# IAA-amino acid hydrolase ILR1-like 1 (ILL1), Oryza sativa

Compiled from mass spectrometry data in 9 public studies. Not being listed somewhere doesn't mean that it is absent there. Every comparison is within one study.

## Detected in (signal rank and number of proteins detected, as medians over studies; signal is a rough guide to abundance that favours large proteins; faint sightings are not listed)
- leaf (Oryza sativa with Magnaporthe oryzae) — no. 370 of 2300 (1 study)
- leaf — no. 930 of 7500 (5 studies, 650 to 4700)
- shoot (Oryza sativa with Rhizoctonia solani) — no. 820 of 4300 (1 study)
- shoot — no. 860 of 4300 (1 study)
- seed — no. 1100 of 6000 (1 study)
- seedling — no. 1000 of 4200 (1 study)
- cultured cells — no. 740 of 1900 (1 study)
- anther — no. 970 of 1700 (1 study)

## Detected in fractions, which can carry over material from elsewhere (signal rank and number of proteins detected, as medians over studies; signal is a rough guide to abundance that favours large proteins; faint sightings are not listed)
- shoot, extracellular vesicles — no. 730 of 3900 (1 study)
- shoot, extracellular vesicles (Oryza sativa with Rhizoctonia solani) — no. 700 of 3300 (1 study)